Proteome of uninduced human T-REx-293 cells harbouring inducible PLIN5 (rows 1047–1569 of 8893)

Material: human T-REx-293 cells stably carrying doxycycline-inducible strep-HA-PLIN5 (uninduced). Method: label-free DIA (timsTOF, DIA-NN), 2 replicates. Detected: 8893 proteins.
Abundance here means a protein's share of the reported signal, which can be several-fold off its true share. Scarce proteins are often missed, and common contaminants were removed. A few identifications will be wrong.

rank	symbol	abundance (%)
1047	CIAPIN1	0.02
1048	RCN2	0.02
1049	RPL37	0.02
1050	GSPT2	0.02
1051	GOLGB1	0.02
1052	LAP3	0.02
1053	PSMD13	0.02
1054	WDR77	0.02
1055	ACSL3	0.02
1056	FUBP3	0.02
1057	TTLL12	0.02
1058	AGK	0.02
1059	PSME1	0.02
1060	TXNL1	0.02
1061	MAOA	0.02
1062	TIMM17A	0.02
1063	DHFR	0.02
1064	CAPNS1	0.02
1065	CALCOCO2	0.02
1066	C8orf33	0.02
1067	MYO18A	0.02
1068	ARPC3	0.02
1069	VPS29	0.02
1070	NDUFAF2	0.02
1071	EIF4E	0.02
1072	SRP68	0.02
1073	OTUB1	0.02
1074	NANS	0.02
1075	COIL	0.02
1076	ITPA	0.02
1077	WDR3	0.02
1078	DYNC1I2	0.02
1079	ATXN2L	0.02
1080	LMAN1	0.02
1081	SLC25A4	0.02
1082	GK	0.02
1083	RBM25	0.02
1084	SKIC8	0.019
1085	PPP1CA	0.019
1086	RBM28	0.019
1087	ANXA7	0.019
1088	AIMP1	0.019
1089	KLC2	0.019
1090	RAB21	0.019
1091	DCTN1	0.019
1092	C11orf98	0.019
1093	RAD50	0.019
1094	RAB10	0.019
1095	CDV3	0.019
1096	NDUFS1	0.019
1097	RFC2	0.019
1098	MAP4	0.019
1099	MRPL39	0.019
1100	SLC7A5	0.019
1101	SRSF5	0.019
1102	SULT1A1	0.019
1103	ATAD1	0.019
1104	EMC2	0.019
1105	RPL7L1	0.019
1106	TOMM20	0.019
1107	CDK4	0.019
1108	ZFR	0.019
1109	TIMM13	0.019
1110	CHAF1B	0.019
1111	CYB5B	0.019
1112	ATP2B1	0.019
1113	RRS1	0.019
1114	PIN1	0.019
1115	NOMO1/NOMO2	0.019
1116	UROD	0.019
1117	PRPSAP2	0.019
1118	LUC7L	0.019
1119	NAE1	0.019
1120	MRPL37	0.019
1121	CLN6	0.019
1122	DLAT	0.019
1123	NFATC2IP	0.019
1124	UTP18	0.019
1125	LRBA	0.019
1126	NAXE	0.019
1127	CRYZ	0.019
1128	TXLNA	0.019
1129	KPNA6	0.019
1130	FSCN1	0.019
1131	PTBP2	0.019
1132	MOB1A	0.019
1133	KTN1	0.019
1134	CEPT1	0.019
1135	RHOA	0.019
1136	IQGAP1	0.019
1137	CACTIN	0.019
1138	FAM98B	0.019
1139	SELENOI	0.019
1140	HSPA4L	0.019
1141	IARS2	0.019
1142	ATP6V1B2	0.019
1143	THOC2	0.018
1144	HINT3	0.018
1145	BZW2	0.018
1146	NUP54	0.018
1147	DNM1L	0.018
1148	ACTN1	0.018
1149	CARHSP1	0.018
1150	DPM1	0.018
1151	SF3B4	0.018
1152	RAD23B	0.018
1153	PPP1CB	0.018
1154	TOPBP1	0.018
1155	EFNB1	0.018
1156	UBTF	0.018
1157	AP1B1	0.018
1158	RPS29	0.018
1159	RAI14	0.018
1160	ZYX	0.018
1161	NMT1	0.018
1162	CTTN	0.018
1163	SNRNP40	0.018
1164	WDR36	0.018
1165	DNM3	0.018
1166	SRI	0.018
1167	GNA11	0.018
1168	P3H1	0.018
1169	BCCIP	0.018
1170	EPPK1	0.018
1171	PEG10	0.018
1172	CDK2	0.018
1173	THOP1	0.018
1174	CNN3	0.018
1175	NOP14	0.018
1176	SEC63	0.018
1177	GGH	0.018
1178	PSMD12	0.018
1179	UPF1	0.018
1180	SUGT1	0.018
1181	SGTA	0.018
1182	NUP43	0.018
1183	LIMA1	0.018
1184	ELAC2	0.018
1185	ARFGAP1	0.018
1186	DIAPH1	0.018
1187	ALDH1B1	0.018
1188	RAB11B	0.018
1189	NCLN	0.018
1190	HEXB	0.018
1191	MAGOHB	0.018
1192	NSF	0.018
1193	STAU1	0.018
1194	NDUFA5	0.018
1195	LSM4	0.018
1196	IGF2BP2	0.018
1197	TCEA1	0.018
1198	MRPS22	0.018
1199	ARPC5L	0.018
1200	SEPTIN7	0.018
1201	MANF	0.018
1202	ARL8A/ARL8B	0.018
1203	BCAS2	0.018
1204	SPCS2	0.018
1205	PITRM1	0.018
1206	DDX54	0.018
1207	HEXIM1	0.018
1208	SYAP1	0.018
1209	GARS1	0.017
1210	CNTRL	0.017
1211	CCNA2	0.017
1212	RPA2	0.017
1213	DNAJC13	0.017
1214	PPP6R3	0.017
1215	ZNF420	0.017
1216	YTHDC2	0.017
1217	DNAJA2	0.017
1218	POLR2C	0.017
1219	SEC24C	0.017
1220	PAWR	0.017
1221	WDR43	0.017
1222	MRPS23	0.017
1223	SCAF4	0.017
1224	PRPF40A	0.017
1225	TWF1	0.017
1226	UBXN1	0.017
1227	HCFC1	0.017
1228	GNAI2	0.017
1229	MTREX	0.017
1230	TMPO	0.017
1231	AP2B1	0.017
1232	ENY2	0.017
1233	USP7	0.017
1234	SLC2A1	0.017
1235	NHP2	0.017
1236	RHEB	0.017
1237	WDR12	0.017
1238	BOP1	0.017
1239	PHIP	0.017
1240	PYCR2	0.017
1241	XPO5	0.017
1242	GNS	0.017
1243	EIF5B	0.017
1244	RRBP1	0.017
1245	CENPVL3	0.017
1246	NUP85	0.017
1247	SEC61A1	0.017
1248	KLC1	0.017
1249	CAPZA2	0.017
1250	FLNB	0.017
1251	MYDGF	0.017
1252	CIRBP	0.017
1253	NDUFS8	0.017
1254	LSM12	0.017
1255	CD2AP	0.017
1256	SAR1A	0.017
1257	MRPL19	0.017
1258	JAGN1	0.017
1259	RNF20	0.017
1260	ZC3H11A	0.017
1261	PMPCB	0.017
1262	TMA7	0.017
1263	PDXP	0.017
1264	LRPAP1	0.017
1265	CISD2	0.017
1266	GEMIN5	0.017
1267	PRDX5	0.017
1268	DNAJA3	0.017
1269	UFD1	0.017
1270	RPRD1B	0.017
1271	DDRGK1	0.017
1272	SMU1	0.017
1273	CLPX	0.017
1274	NUP107	0.017
1275	FAM3C	0.017
1276	ARFGEF2	0.017
1277	CD2BP2	0.017
1278	PDCD11	0.017
1279	NIP7	0.016
1280	MCTS1	0.016
1281	TCERG1	0.016
1282	CMC1	0.016
1283	TSR1	0.016
1284	FERMT2	0.016
1285	GNB1	0.016
1286	TRIM68	0.016
1287	DCAF7	0.016
1288	COPS2	0.016
1289	DDX19A/DDX19B	0.016
1290	RMDN3	0.016
1291	ZC3H15	0.016
1292	GLB1	0.016
1293	DDX27	0.016
1294	ACADM	0.016
1295	CFAP20	0.016
1296	DYNC1LI2	0.016
1297	WIZ	0.016
1298	NTPCR	0.016
1299	TOMM34	0.016
1300	DDX42	0.016
1301	AP2A1	0.016
1302	SMC2	0.016
1303	IDE	0.016
1304	UBQLN2	0.016
1305	HLA-A	0.016
1306	HNRNPUL2	0.016
1307	NDUFAF3	0.016
1308	RBM42	0.016
1309	WDR1	0.016
1310	GAR1	0.016
1311	DIMT1	0.016
1312	PTPN1	0.016
1313	SON	0.016
1314	FAM98A	0.016
1315	RAVER1	0.016
1316	ELP3	0.016
1317	MDC1	0.016
1318	SMAP	0.016
1319	MRPL49	0.016
1320	CHD4	0.016
1321	UCHL5	0.016
1322	LLPH	0.016
1323	NCBP1	0.016
1324	MRPS27	0.016
1325	IPO4	0.016
1326	DNAJB1	0.016
1327	SMC4	0.016
1328	HSPBP1	0.016
1329	CLUH	0.016
1330	MRPL11	0.016
1331	USP14	0.016
1332	CD63	0.016
1333	PITPNB	0.016
1334	POLR1C	0.016
1335	IMP3	0.016
1336	SEPTIN11	0.016
1337	RAB6A	0.016
1338	MSN	0.016
1339	NOB1	0.016
1340	SSR1	0.016
1341	KPNA1	0.016
1342	EIF2B1	0.016
1343	NLE1	0.016
1344	RANBP2	0.016
1345	SPAG9	0.016
1346	SLC12A2	0.016
1347	LIG3	0.016
1348	GTF2F1	0.016
1349	MTDH	0.016
1350	ANXA11	0.016
1351	SCARB1	0.016
1352	IK	0.016
1353	PNPT1	0.015
1354	NGDN	0.015
1355	NDUFV1	0.015
1356	PDLIM5	0.015
1357	LAMP1	0.015
1358	AP3D1	0.015
1359	PRPF6	0.015
1360	NUP133	0.015
1361	DDX24	0.015
1362	CARM1	0.015
1363	CCNB1	0.015
1364	NAA25	0.015
1365	NAP1L4	0.015
1366	OSBPL9	0.015
1367	PWP2	0.015
1368	AP1G1	0.015
1369	HAGH	0.015
1370	ACTR2	0.015
1371	TSN	0.015
1372	MSH2	0.015
1373	TST	0.015
1374	MT-ND4	0.015
1375	KIF2A	0.015
1376	SORD	0.015
1377	DYNC1LI1	0.015
1378	CENPV	0.015
1379	DHX34	0.015
1380	TOP2B	0.015
1381	MMTAG2	0.015
1382	USP13	0.015
1383	NAPA	0.015
1384	USP10	0.015
1385	FIP1L1	0.015
1386	RBM12	0.015
1387	DNAJB11	0.015
1388	TRMT1	0.015
1389	NAA15	0.015
1390	FXR2	0.015
1391	MRPL15	0.015
1392	G6PD	0.015
1393	PFKL	0.015
1394	TXNRD1	0.015
1395	PAK4	0.015
1396	CPD	0.015
1397	CZIB	0.015
1398	HSPA14	0.015
1399	PGM2	0.015
1400	SUPT5H	0.015
1401	PRPS1	0.015
1402	USO1	0.015
1403	ARPC2	0.015
1404	CTNNA2/CTNNA1	0.015
1405	GDI1	0.015
1406	MYEF2	0.015
1407	MRPL16	0.015
1408	SPATA20	0.015
1409	ACSL1	0.015
1410	CPSF7	0.015
1411	GFM1	0.015
1412	NDUFS7	0.015
1413	DRG2	0.015
1414	MRPL23	0.015
1415	SAFB2	0.015
1416	SAMHD1	0.015
1417	UTP4	0.015
1418	RBM17	0.015
1419	COX7A2	0.015
1420	CPOX	0.015
1421	NHERF1	0.015
1422	NUP62	0.015
1423	TTC1	0.015
1424	PFDN4	0.015
1425	BOLA2	0.015
1426	MT-ATP6	0.015
1427	SH2D4A	0.015
1428	TSG101	0.015
1429	AAAS	0.015
1430	SNX3	0.015
1431	HEBP1	0.015
1432	BPNT1	0.015
1433	DHX37	0.015
1434	SBDS	0.015
1435	MAVS	0.015
1436	OGT	0.015
1437	AP1M1	0.015
1438	UTP15	0.015
1439	PELP1	0.015
1440	XPNPEP1	0.015
1441	NUCB2	0.015
1442	ADD1	0.015
1443	RAB1B	0.015
1444	LSM14A	0.015
1445	OFD1	0.015
1446	SURF4	0.015
1447	MSH6	0.015
1448	RAP1GDS1	0.015
1449	SPART	0.015
1450	UTP14C/UTP14A	0.015
1451	CLPP	0.014
1452	PRPS2/PRPS1	0.014
1453	PPAN	0.014
1454	TIAL1	0.014
1455	ABCD3	0.014
1456	SEC13	0.014
1457	HIGD1A	0.014
1458	NNT	0.014
1459	SCO2	0.014
1460	NDUFS4	0.014
1461	ADI1	0.014
1462	BMS1	0.014
1463	ESRP2	0.014
1464	USP9X	0.014
1465	METAP2	0.014
1466	TBCE	0.014
1467	KIF11	0.014
1468	CNOT1	0.014
1469	MTAP	0.014
1470	SEPTIN9	0.014
1471	NUMA1	0.014
1472	FABP5	0.014
1473	SBF1	0.014
1474	SQSTM1	0.014
1475	EHHADH	0.014
1476	SLC38A2	0.014
1477	TLE3	0.014
1478	AFG3L2	0.014
1479	HNRNPH2	0.014
1480	MYCBP	0.014
1481	PLEC	0.014
1482	CKAP5	0.014
1483	NPLOC4	0.014
1484	PLRG1	0.014
1485	DNAAF5	0.014
1486	COX6C	0.014
1487	ITGB1	0.014
1488	DNAJC9	0.014
1489	RBM15	0.014
1490	ATF1	0.014
1491	MRPL41	0.014
1492	NKRF	0.014
1493	RAB1C/RAB1B	0.014
1494	RRP15	0.014
1495	CTBP2	0.014
1496	CASP3	0.014
1497	TTC19	0.014
1498	FLOT1	0.014
1499	CPSF3	0.014
1500	MAD2L1	0.014
1501	FAF2	0.014
1502	HMGA2	0.014
1503	SAP18	0.014
1504	CISD1	0.014
1505	NOC4L	0.014
1506	ALDH3A2	0.014
1507	NCAPG	0.014
1508	PYGB	0.014
1509	PURB	0.014
1510	GMPPA	0.014
1511	CHP1	0.014
1512	ZC3HAV1	0.014
1513	LAS1L	0.014
1514	COPG1	0.014
1515	PFKM	0.014
1516	SEC61G	0.014
1517	PREP	0.014
1518	NDUFC2	0.014
1519	MRE11	0.014
1520	HEATR3	0.014
1521	GPKOW	0.014
1522	SERF2	0.014
1523	HK1	0.014
1524	RANBP3	0.014
1525	NOL9	0.014
1526	NUP35	0.014
1527	COPS5	0.014
1528	DPYSL2	0.014
1529	UNC45A	0.014
1530	AIP	0.014
1531	COPE	0.014
1532	ACADSB	0.014
1533	ACAD9	0.014
1534	LYRM7	0.014
1535	LAMTOR3	0.014
1536	CERS2	0.014
1537	SMARCA4	0.014
1538	PRKAR1A	0.014
1539	NCKAP1	0.014
1540	TMED4	0.014
1541	RFC4	0.014
1542	DDX50	0.014
1543	BTF3L4	0.014
1544	TOR1AIP1	0.014
1545	DAP3	0.014
1546	STX12	0.014
1547	PYM1	0.014
1548	LAMTOR1	0.014
1549	PYGL	0.014
1550	COLGALT1	0.014
1551	MCCC2	0.014
1552	MRPL46	0.013
1553	TIPRL	0.013
1554	RFC5	0.013
1555	ACBD3	0.013
1556	MTCH2	0.013
1557	MMGT1	0.013
1558	NUP98	0.013
1559	COPS8	0.013
1560	CDC123	0.013
1561	RALA	0.013
1562	SFT2D2	0.013
1563	SEC23B	0.013
1564	GSTK1	0.013
1565	SH3GL1	0.013
1566	GRWD1	0.013
1567	ACOT9	0.013
1568	TRMT112	0.013
1569	PODXL	0.013